Title: Metabolites in heads of fasted Drosophila melanogaster on a high-sugar versus normal diet

Fruit flies were kept for 10 days on a normal diet or on a diet with 30% sucrose, then fasted for 24 hours before their heads were collected. Central carbon metabolites, nucleotides and redox cofactors were measured by targeted LC-MS. Chronic sugar feeding in flies raises blood sugar and blunts insulin signalling.

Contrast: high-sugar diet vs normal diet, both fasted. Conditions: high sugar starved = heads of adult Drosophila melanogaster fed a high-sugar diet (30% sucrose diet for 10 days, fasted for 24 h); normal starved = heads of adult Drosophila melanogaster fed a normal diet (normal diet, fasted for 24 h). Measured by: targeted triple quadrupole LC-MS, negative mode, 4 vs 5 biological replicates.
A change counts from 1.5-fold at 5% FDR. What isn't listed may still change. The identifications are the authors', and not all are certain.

Of 22 compounds tested, 9 were higher and 2 lower in “high sugar starved” than in “normal starved”.

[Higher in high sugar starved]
Citric acid or Isocitric acid: 2.6x, 4/4 agree; 6-Phosphogluconic acid: 2.1x, 4/4 agree; GTP: 2.1x, 4/4 agree; Fructose 1,6-bisphosphate: 2x, 4/4 agree; NADPH: 2x, 4/4 agree; GDP: 2x, 4/4 agree; NADP+: 1.7x, 4/4 agree; ATP: 1.6x, 4/4 agree; Phosphoenolpyruvic acid: 1.6x, 4/4 agree.

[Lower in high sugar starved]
Erythrose 4-phosphate: 3.1x, 4/4 agree; Glucose 6-phosphate or Fructose 6-phosphate: 1.9x, 4/4 agree.

After a fast, heads of sugar-fed flies carry more citrate or isocitrate, 6-phosphogluconate, fructose 1,6-bisphosphate, NADPH and NADP+, together with higher GTP, GDP and ATP. This combination points to increased pentose phosphate and energy metabolite pools. Erythrose 4-phosphate and hexose phosphates are lower.